**Equus caballus HIBADH – 3-hydroxyisobutyrate dehydrogenase**

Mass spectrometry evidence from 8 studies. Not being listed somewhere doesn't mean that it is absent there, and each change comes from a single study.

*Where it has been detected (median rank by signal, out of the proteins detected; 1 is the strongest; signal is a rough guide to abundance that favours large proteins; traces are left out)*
- left ventricle	no. 160 of 3600 (2 studies, 140 to 170)
- right ventricle	no. 180 of 4600 (1 study)
- right atrium	no. 230 of 3900 (2 studies, 220 to 250)
- left atrium	no. 230 of 3100 (3 studies, 220 to 360)
- superficial digital flexor tendon	no. 1100 of 4600 (1 study)
- dental pulp	no. 520 of 880 (1 study)
- common digital extensor tendon	no. 1100 of 3800 (1 study)
- deep digital flexor tendon	no. 1200 of 3900 (1 study)
- myofibroblasts	no. 1100 of 3200 (1 study)
- articular cartilage	no. 1200 of 3000 (1 study)
- endometrium	no. 1300 of 2000 (1 study)